## ACSS2 – propionate--CoA ligase, Macaca fascicularis

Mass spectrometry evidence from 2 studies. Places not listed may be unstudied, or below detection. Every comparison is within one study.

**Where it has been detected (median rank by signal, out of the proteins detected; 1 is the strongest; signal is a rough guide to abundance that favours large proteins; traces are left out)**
• cerebral cortex — no. 2300 of 5300 (1 study)
• spinal cord — no. 2300 of 5200 (1 study)

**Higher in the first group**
• liver of adult cynomolgus monkeys with non-alcoholic steatohepatitis; sorafenib (24 weeks) vs vehicle: 7.5× (n=3)